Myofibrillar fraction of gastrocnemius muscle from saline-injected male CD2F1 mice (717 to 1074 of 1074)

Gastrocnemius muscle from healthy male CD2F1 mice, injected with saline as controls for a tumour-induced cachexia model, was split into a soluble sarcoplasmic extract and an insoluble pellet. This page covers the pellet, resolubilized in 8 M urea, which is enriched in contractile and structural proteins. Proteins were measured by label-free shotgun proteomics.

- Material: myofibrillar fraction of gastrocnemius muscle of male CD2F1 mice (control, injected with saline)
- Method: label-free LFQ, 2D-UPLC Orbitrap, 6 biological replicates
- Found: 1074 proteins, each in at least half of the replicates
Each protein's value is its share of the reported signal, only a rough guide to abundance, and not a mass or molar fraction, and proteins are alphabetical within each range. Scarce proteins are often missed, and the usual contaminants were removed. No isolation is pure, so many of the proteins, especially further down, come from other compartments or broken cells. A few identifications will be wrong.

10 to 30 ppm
- Acetyl-CoA carboxylase 2 (Acacb)
- Ankyrin repeat domain-containing protein 2 (Ankrd2)
- Annexin A1 (Anxa1)
- Calumenin (Calu)
- CD9 antigen (Cd9)
- COP9 signalosome complex subunit 6 (Cops6)
- Ubiquinone biosynthesis monooxygenase COQ6, mitochondrial (Coq6)
- Casein kinase II subunit alpha (Csnk2a1)
- Cullin-3 (Cul3)
- NADH-cytochrome b5 reductase 1 (Cyb5r1)
- Lipoamide acyltransferase component of branched-chain alpha-keto acid dehydrogenase complex, mitochondrial (Dbt)
- Dynactin subunit 2 (Dctn2)
- Fibronectin type III and SPRY domain-containing protein 2 (Fsd2)
- Glutathione peroxidase 3 (Gpx3)
- Importin subunit alpha-3 (Kpna4)
- Acyl-protein thioesterase 1 (Lypla1)
- Malectin (Mlec)
- Obg-like ATPase 1 (Ola1)
- Proteasome subunit alpha type-6 (Psma6)
- Proteasome subunit beta type-1 (Psmb1)
- Proteasome subunit beta type-4 (Psmb4)
- Dihydropteridine reductase (Qdpr)
- Small ribosomal subunit protein uS7 (Rps5)
- Ras suppressor protein 1 (Rsu1)
- Transgelin-2 (Tagln2)
- Tropomyosin alpha-4 chain (Tpm4)
- Xin actin-binding repeat-containing protein 2 (Xirp2)

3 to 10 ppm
- Mitochondrial potassium channel ATP-binding subunit (Abcb8)
- ATP-binding cassette sub-family E member 1 (Abce1)
- Actin-binding LIM protein 2 (Ablim2)
- Acyl-CoA dehydrogenase family member 10 (Acad10)
- Complex I assembly factor ACAD9, mitochondrial (Acad9)
- Alcohol dehydrogenase class-3 (Adh5)
- Mitochondrial inner membrane m-AAA protease component AFG3L2 (Afg3l2)
- Aminoacyl tRNA synthase complex-interacting multifunctional protein 2 (Aimp2)
- Adenylate kinase 2, mitochondrial (Ak2)
- Angiopoietin-related protein 3 (Angptl3)
- Acidic leucine-rich nuclear phosphoprotein 32 family member A (Anp32a/Anp32c)
- Annexin A4 (Anxa4)
- AP-2 complex subunit mu (Ap2m1)
- Apolipoprotein E (Apoe)
- ADP-ribosylation factor-like protein 8B (Arl8b)
- Actin-related protein 2/3 complex subunit 2 (Arpc2)
- Actin-related protein 2/3 complex subunit 3 (Arpc3)
- Ecto-ADP-ribosyltransferase 3 (Art3)
- Arsenite methyltransferase (As3mt)
- Plasma membrane calcium-transporting ATPase 1 (Atp2b1)
- 2-oxoisovalerate dehydrogenase subunit alpha, mitochondrial (Bckdha)
- Transcription factor BTF3 homolog 4 (Btf3l4)
- Calcium-binding protein 39 (Cab39)
- Calnexin (Canx)
- Adenylyl cyclase-associated protein 1 (Cap1)
- Calpain-2 catalytic subunit (Capn2)
- Catalase (Cat)
- 3-oxoacyl-[acyl-carrier-protein] reductase (Cbr4)
- PAT complex subunit CCDC47 (Ccdc47)
- Hsp90 co-chaperone Cdc37 (Cdc37)
- Cerebral dopamine neurotrophic factor (Cdnf)
- Complement factor H (Cfh)
- Cytoskeleton-associated protein 4 (Ckap4)
- CAP-Gly domain-containing linker protein 1 (Clip1)
- 2',3'-cyclic-nucleotide 3'-phosphodiesterase (Cnp)
- Collagen alpha-1(XIV) chain (Col14a1)
- Collagen alpha-2(IV) chain (Col4a2)
- Catechol O-methyltransferase (Comt)
- Coatomer subunit beta (Copb1)
- COP9 signalosome complex subunit 3 (Cops3)
- Cysteine-rich protein 2 (Crip2)
- Quinone oxidoreductase (Cryz)
- Cullin-1 (Cul1)
- CYFIP-related Rac1 interactor B (Cyrib)
- Aspartate--tRNA ligase, cytoplasmic (Dars1)
- Dynactin subunit 4 (Dctn4)
- Probable ATP-dependent RNA helicase DDX5 (Ddx5)
- Dehydrogenase/reductase SDR family member 4 (Dhrs4)
- DnaJ homolog subfamily A member 4 (Dnaja4)
- DnaJ homolog subfamily B member 4 (Dnajb4)
- DnaJ homolog subfamily B member 5 (Dnajb5)
- Dynamin-2 (Dnm2)
- Developmentally-regulated GTP-binding protein 1 (Drg1)
- Cytoplasmic dynein 1 intermediate chain 2 (Dync1i2)
- Cytoplasmic dynein 1 light intermediate chain 1 (Dync1li1)
- Endothelial differentiation-related factor 1 (Edf1)
- Eukaryotic translation initiation factor 2 subunit 1 (Eif2s1)
- Eukaryotic translation initiation factor 2 subunit 2 (Eif2s2)
- Eukaryotic translation initiation factor 2 subunit 3, X-linked (Eif2s3x)
- Eukaryotic translation initiation factor 3 subunit A (Eif3a)
- Eukaryotic translation initiation factor 3 subunit H (Eif3h)
- Eukaryotic translation initiation factor 3 subunit J-A (Eif3j1/Eif3j2)
- Eukaryotic translation initiation factor 3 subunit L (Eif3l)
- Eukaryotic translation initiation factor 4B (Eif4b)
- Eukaryotic translation initiation factor 4H (Eif4h)
- ER membrane protein complex subunit 1 (Emc1)
- ER membrane protein complex subunit 2 (Emc2)
- Endonuclease G, mitochondrial (Endog)
- Band 4.1-like protein 2 (Epb41l2)
- Bifunctional epoxide hydrolase 2 (Ephx2)
- Extended synaptotagmin-1 (Esyt1)
- Coagulation factor XIII A chain (F13a1)
- Protein FAM136A (Fam136a)
- Phenylalanine--tRNA ligase alpha subunit (Farsa)
- FH1/FH2 domain-containing protein 1 (Fhod1)
- RNA-binding protein FUS (Fus)
- Rab GDP dissociation inhibitor alpha (Gdi1)
- Golgi apparatus protein 1 (Glg1)
- GMP reductase 1 (Gmpr)
- Glypican-1 (Gpc1)
- Growth factor receptor-bound protein 2 (Grb2)
- Glutathione S-transferase Mu 2 (Gstm2)
- Histone H1.1 (H1-1)
- Hydroxyacylglutathione hydrolase, mitochondrial (Hagh)
- 3-hydroxyisobutyrate dehydrogenase, mitochondrial (Hibadh)
- High mobility group protein B1 (Hmgb1)
- Heterogeneous nuclear ribonucleoprotein A1 (Hnrnpa1)
- Heterogeneous nuclear ribonucleoprotein A/B (Hnrnpab)
- Hydroxysteroid dehydrogenase-like protein 2 (Hsdl2)
- Heat shock 70 kDa protein 1A (Hspa1a/Hspa1b)
- Heat shock 70 kDa protein 4 (Hspa4)
- Serine protease HTRA2, mitochondrial (Htra2)
- Isoleucine--tRNA ligase, mitochondrial (Iars2)
- Scaffold protein ILK (Ilk)
- Inosine triphosphate pyrophosphatase (Itpa)
- Isovaleryl-CoA dehydrogenase, mitochondrial (Ivd)
- Kinesin-1 heavy chain (Kif5b)
- Kininogen-1 (Kng1)
- Laminin subunit alpha-4 (Lama4)
- Endoplasmic reticulum junction formation protein lunapark (Lnpk)
- Leucine-rich repeat-containing protein 20 (Lrrc20)
- Alpha-mannosidase 2x (Man2a2)
- Dual specificity mitogen-activated protein kinase kinase 1 (Map2k1)
- Mitogen-activated protein kinase kinase kinase 20 (Map3k20)
- Mitogen-activated protein kinase 1 (Mapk1)
- Mitogen-activated protein kinase 12 (Mapk12)
- Mitogen-activated protein kinase 14 (Mapk14)
- Microtubule-associated protein RP/EB family member 1 (Mapre1)
- Microtubule-associated protein tau (Mapt)
- Magnesium-dependent phosphatase 1 (Mdp1)
- NADP-dependent malic enzyme, mitochondrial (Me3)
- Enoyl-[acyl-carrier-protein] reductase, mitochondrial (Mecr)
- Myeloid leukemia factor 1 (Mlf1)
- Methylthioribose-1-phosphate isomerase (Mri1)
- Ribosome-recycling factor, mitochondrial (Mrrf)
- Mitochondrial amidoxime reducing component 2 (Mtarc2)
- Protein LYRIC (Mtdh)
- Mitochondrial fission process protein 1 (Mtfp1)
- NADH-ubiquinone oxidoreductase chain 1 (Mtnd1)
- Metaxin-1 (Mtx1)
- Major vault protein (Mvp)
- Myosin-14 (Myh14)
- Myosin regulatory light chain 12B (Myl12b)
- Myosin light chain kinase, smooth muscle (Mylk)
- Alpha-soluble NSF attachment protein (Napa)
- Ubiquitin-like protein NEDD8 (Nedd8)
- Neurofilament heavy polypeptide (Nefh)
- Nidogen-2 (Nid2)
- Nuclear protein localization protein 4 homolog (Nploc4)
- Neuroplastin (Nptn)
- Cytosolic 5'-nucleotidase 1A (Nt5c1a)
- OCIA domain-containing protein 2 (Ociad2)
- Polyadenylate-binding protein 1 (Pabpc1)
- Protein kinase C and casein kinase substrate in neurons protein 2 (Pacsin2)
- Palladin (Palld)
- Procollagen C-endopeptidase enhancer 1 (Pcolce)
- Prenylcysteine oxidase 1 (Pcyox1)
- [Pyruvate dehydrogenase (acetyl-transferring)] kinase isozyme 4, mitochondrial (Pdk4)
- [Pyruvate dehydrogenase [acetyl-transferring]]-phosphatase 1, mitochondrial (Pdp1)
- Pyruvate dehydrogenase phosphatase regulatory subunit, mitochondrial (Pdpr)
- PGC-1 and ERR-induced regulator in muscle protein 1 (Perm1)
- Profilin-2 (Pfn2)
- Phosphoglucomutase-like protein 5 (Pgm5)
- Phospholipase A-2-activating protein (Plaa)
- Mitochondrial-processing peptidase subunit alpha (Pmpca)
- Serum paraoxonase/lactonase 3 (Pon3)
- Serine/threonine-protein phosphatase 2A 55 kDa regulatory subunit B alpha isoform (Ppp2r2a/Ppp2r2d)
- Serine/threonine-protein phosphatase 2A 56 kDa regulatory subunit alpha isoform (Ppp2r5a)
- Serine/threonine-protein phosphatase 5 (Ppp5c)
- Guanine nucleotide-exchange factor SEC12 (Preb)
- cAMP-dependent protein kinase catalytic subunit alpha (Prkaca/Prkacb)
- 5'-AMP-activated protein kinase subunit gamma-1 (Prkag1)
- cAMP-dependent protein kinase type I-alpha regulatory subunit (Prkar1a)
- Proteasome subunit alpha type-1 (Psma1)
- Proteasome subunit alpha type-2 (Psma2)
- Proteasome subunit alpha type-3 (Psma3)
- 26S proteasome regulatory subunit 4 (Psmc1)
- 26S proteasome non-ATPase regulatory subunit 11 (Psmd11)
- 26S proteasome non-ATPase regulatory subunit 14 (Psmd14)
- 26S proteasome non-ATPase regulatory subunit 3 (Psmd3)
- 26S proteasome non-ATPase regulatory subunit 7 (Psmd7)
- Proteasome activator complex subunit 2 (Psme2)
- Prostaglandin E synthase 2 (Ptges2)
- Peptidyl-tRNA hydrolase 2, mitochondrial (Ptrh2)
- Ras-related protein Rab-10 (Rab10)
- Ras-related protein Rab-14 (Rab14)
- Ras-related protein Rab-18 (Rab18)
- Ras-related protein Rab-1A (Rab1a)
- Ras-related protein Rab-21 (Rab21)
- Arginine--tRNA ligase, cytoplasmic (Rars1)
- RNA-binding protein 3 (Rbm3)
- Reticulocalbin-2 (Rcn2)
- CapZ-interacting protein (Rcsd1)
- Receptor expression-enhancing protein 5 (Reep5)
- Ribonuclease inhibitor (Rnh1)
- Large ribosomal subunit protein eL15 (Rpl15)
- Large ribosomal subunit protein uL14 (Rpl23)
- Large ribosomal subunit protein eL42 (Rpl36a)
- Small ribosomal subunit protein eS12 (Rps12)
- Small ribosomal subunit protein eS26 (Rps26)
- Small ribosomal subunit protein eS27-like (Rps27l)
- Protein S100-A11 (S100a11)
- Vesicle-trafficking protein SEC22b (Sec22b)
- Septin-2 (Septin2)
- Alpha-1-antitrypsin 1-2 (Serpina1b)
- Antithrombin-III (Serpinc1)
- Gamma-sarcoglycan (Sgcg)
- NAD-dependent protein deacetylase sirtuin-2 (Sirt2)
- S-phase kinase-associated protein 1 (Skp1)
- Smoothelin (Smtn)
- N-lysine methyltransferase SMYD2 (Smyd2)
- Staphylococcal nuclease domain-containing protein 1 (Snd1)
- NHP2-like protein 1 (Snu13)
- Sorbin and SH3 domain-containing protein 2 (Sorbs2)
- Signal recognition particle receptor subunit alpha (Srpra)
- Signal recognition particle receptor subunit beta (Srprb)
- Translocon-associated protein subunit alpha (Ssr1)
- Hsc70-interacting protein (St13)
- Signal transducer and activator of transcription 3 (Stat3)
- Stomatin-like protein 2, mitochondrial (Stoml2)
- Serine-threonine kinase receptor-associated protein (Strap)
- Striatin-3 (Strn3/Strn4)
- Syntaxin-binding protein 3 (Stxbp3)
- Protein SGT1 homolog (Sugt1)
- SUN domain-containing protein 2 (Sun2)
- Translational activator of cytochrome c oxidase 1 (Taco1)
- TAR DNA-binding protein 43 (Tardbp)
- T-complex protein 1 subunit alpha (Tcp1)
- Mitochondrial import inner membrane translocase subunit TIM50 (Timm50)
- Transmembrane emp24 domain-containing protein 2 (Tmed2)
- Transmembrane protein 43 (Tmem43)
- Lamina-associated polypeptide 2, isoforms beta/delta/epsilon/gamma (Tmpo)
- Tenascin (Tnc)
- Target of Myb1 membrane trafficking protein (Tom1)
- Mitochondrial import receptor subunit TOM70 (Tomm70)
- Torsin-1A-interacting protein 1 (Tor1aip1)
- Cdc42-interacting protein 4 (Trip10)
- Beta-taxilin (Txlnb)
- Thioredoxin-like protein 1 (Txnl1)
- Putative mitochondrial transporter UCP3 (Ucp3)
- UDP-glucose:glycoprotein glucosyltransferase 1 (Uggt1)
- General vesicular transport factor p115 (Uso1)
- Ubiquitin carboxyl-terminal hydrolase 47 (Usp47)
- Ubiquitin carboxyl-terminal hydrolase 5 (Usp5)
- Valine--tRNA ligase (Vars1)
- Vacuolar protein sorting-associated protein 26A (Vps26a)
- von Willebrand factor A domain-containing protein 5A (Vwa5a)
- von Willebrand factor A domain-containing protein 8 (Vwa8)
- Wolframin (Wfs1)
- Exportin-1 (Xpo1)
- Y-box-binding protein 1 (Ybx1)

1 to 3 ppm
- ATP-binding cassette sub-family C member 9 (Abcc9)
- ATP-binding cassette sub-family F member 2 (Abcf2)
- Adenosylhomocysteinase (Ahcy)
- Delta-1-pyrroline-5-carboxylate dehydrogenase, mitochondrial (Aldh4a1)
- Alpha-protein kinase 3 (Alpk3)
- THO complex subunit 4 (Alyref/Alyref2)
- ADP-ribosylation factor-like protein 1 (Arl1)
- Actin-related protein 2/3 complex subunit 1B (Arpc1b)
- ATPase family AAA domain-containing protein 3A (Atad3a)
- Biliverdin reductase A (Blvra)
- Putative lipid scramblase CLPTM1 (Clptm1)
- COP9 signalosome complex subunit 8 (Cops8)
- Ubiquinone biosynthesis O-methyltransferase, mitochondrial (Coq3)
- Catenin alpha-1 (Ctnna1)
- Catenin beta-1 (Ctnnb1)
- Cathepsin B (Ctsb)
- Cullin-2 (Cul2)
- ATP-dependent RNA helicase DDX19A (Ddx19a)
- Probable ATP-dependent RNA helicase DDX6 (Ddx6)
- Protein diaphanous homolog 1 (Diaph1)
- Eukaryotic translation initiation factor 3 subunit B (Eif3b)
- Eukaryotic translation initiation factor 3 subunit E (Eif3e)
- Eukaryotic translation initiation factor 4 gamma 2 (Eif4g2)
- Eukaryotic translation initiation factor 5 (Eif5)
- Eukaryotic translation initiation factor 5B (Eif5b)
- Endoplasmic reticulum resident protein 44 (Erp44)
- Eukaryotic peptide chain release factor subunit 1 (Etf1)
- Fatty acid synthase (Fasn)
- Protein flightless-1 homolog (Flii)
- Filamin-B (Flnb)
- Flotillin-2 (Flot2)
- Flavin-containing monooxygenase 1 (Fmo1)
- Trifunctional purine biosynthetic protein adenosine-3 (Gart)
- Glycerol-3-phosphate dehydrogenase 1-like protein (Gpd1l)
- Vigilin (Hdlbp)
- Heterogeneous nuclear ribonucleoprotein F (Hnrnpf)
- Heterogeneous nuclear ribonucleoprotein U-like protein 2 (Hnrnpul2)
- Protein Hook homolog 3 (Hook3)
- Heat shock protein HSP 90-alpha (Hsp90aa1)
- Immunoglobulin-binding protein 1 (Igbp1)
- Ras GTPase-activating-like protein IQGAP1 (Iqgap1)
- Serine beta-lactamase-like protein LACTB, mitochondrial (Lactb)
- LIM and calponin homology domains-containing protein 1 (Limch1)
- Mitochondrial antiviral-signaling protein (Mavs)
- Protein MEMO1 (Memo1)
- Methylmalonyl-CoA mutase, mitochondrial (Mmut)
- Mannose-6-phosphate isomerase (Mpi)
- Myosin-10 (Myh10)
- Myosin light chain 4 (Myl4)
- N-alpha-acetyltransferase 50 (Naa50)
- BOS complex subunit NCLN (Ncln)
- BOS complex subunit NOMO1 (Nomo1)
- Nuclear migration protein nudC (Nudc)
- Protein PALS2 (Pals2)
- Alpha-parvin (Parva)
- Beta-parvin (Parvb)
- Propionyl-CoA carboxylase alpha chain, mitochondrial (Pcca)
- 28 kDa heat- and acid-stable phosphoprotein (Pdap1)
- Phosphatidylinositol 5-phosphate 4-kinase type-2 beta (Pip4k2b/Pip4k2a)
- Peroxiredoxin-6 (Prdx6)
- Protein kinase C alpha type (Prkca/Prkcb)
- Glucosidase 2 subunit beta (Prkcsh)
- Pre-mRNA-processing factor 19 (Prpf19)
- Proteasome activator complex subunit 1 (Psme1)
- Regulator of microtubule dynamics protein 1 (Rmdn1)
- Ribosome-binding protein 1 (Rrbp1)
- Protein S100-A1 (S100a1)
- Saccharopine dehydrogenase-like oxidoreductase (Sccpdh)
- Sodium channel protein type 4 subunit alpha (Scn4a)
- Sodium channel regulatory subunit beta-4 (Scn4b)
- Solute carrier family 12 member 2 (Slc12a2)
- Sorting nexin-2 (Snx2)
- C-Jun-amino-terminal kinase-interacting protein 4 (Spag9)
- Sulfide:quinone oxidoreductase, mitochondrial (Sqor)
- Single-stranded DNA-binding protein, mitochondrial (Ssbp1)
- Syntaxin-4 (Stx4)
- Transmembrane emp24 domain-containing protein 1 (Tmed1)
- Thioredoxin-related transmembrane protein 4 (Tmx4)
- Mitochondrial import receptor subunit TOM20 homolog (Tomm20)
- Tumor protein D54 (Tpd52l2)
- Twinfilin-2 (Twf2)
- E3 ubiquitin-protein ligase UBR1 (Ubr1)
- Ubiquitin carboxyl-terminal hydrolase 9X (Usp9x)

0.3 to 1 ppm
- Acyl-coenzyme A thioesterase 2, mitochondrial (Acot2)
- Acyl-coenzyme A thioesterase 9, mitochondrial (Acot9)
- Protein cordon-bleu (Cobl)
- Coronin-1B (Coro1b)
- FYVE and coiled-coil domain-containing protein 1 (Fyco1)
- Alanine aminotransferase 1 (Gpt)
- Integrin alpha-6 (Itga6)
- Macrophage mannose receptor 1 (Mrc1)
- Myb-binding protein 1A (Mybbp1a)
- OTU domain-containing protein 4 (Otud4)
- Phosphomannomutase 2 (Pmm2)
- Periostin (Postn)
- Protein SET (Set)
- Beta-1-syntrophin (Sntb1/Sntb2)
- Syncoilin (Sync)
- Transforming acidic coiled-coil-containing protein 2 (Tacc2)
- Ubiquitin carboxyl-terminal hydrolase 15 (Usp15)